# FKBP3 Peptidyl-prolyl cis-trans isomerase FKBP3, Bos taurus [P26884]

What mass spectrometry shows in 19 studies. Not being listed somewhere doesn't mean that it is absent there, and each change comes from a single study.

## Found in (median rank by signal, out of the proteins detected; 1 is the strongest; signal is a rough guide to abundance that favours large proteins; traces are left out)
- testis	no. 320 of 4400 (1 study)
- corpus luteum	no. 310 of 1700 (1 study)
- anterior pituitary	no. 500 of 3800 (1 study)
- skeletal muscle	no. 260 of 940 (1 study)
- myoblasts	no. 630 of 4800 (1 study)
- rumen wall	no. 260 of 560 (1 study)
- vitreous humor	no. 380 of 1200 (1 study)
- granulosa cells	no. 730 of 4100 (1 study)
- longissimus thoracis muscle	no. 310 of 600 (1 study)
- cumulus cells	no. 650 of 2100 (1 study)
- arcuate nucleus	no. 1100 of 4300 (1 study)
- endometrial epithelial cells	no. 740 of 1700 (1 study)
- blastocyst	no. 880 of 2200 (2 studies, 780 to 970)
- rumen epithelium	no. 1200 of 3000 (1 study)
- submandibular gland	no. 1300 of 3100 (1 study)
- kidney	no. 1800 of 5200 (1 study)
- MDBK cells (Bos taurus with Caprine alphaherpesvirus 1)	no. 1500 of 3100 (1 study)
- MDBK cells	no. 1600 of 3100 (1 study)

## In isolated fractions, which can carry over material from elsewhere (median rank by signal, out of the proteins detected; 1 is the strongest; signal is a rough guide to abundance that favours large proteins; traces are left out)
- lens cortex, insoluble fraction	no. 230 of 1200 (1 study)

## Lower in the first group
- pregnancy month >7 vs month 1-2, in corpus luteum of German Fleckvieh dairy cows: 2.6-fold (n=8)

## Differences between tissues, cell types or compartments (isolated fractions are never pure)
- outer cortex region 1 vs outer cortex region 2, in soluble fraction of lens cortex fiber cells from bovine lenses: 1.6-fold higher (n=4)
- outer cortex region 2 vs inner cortex, in soluble fraction of lens cortex fiber cells from bovine lenses: 1.6-fold higher (n=4)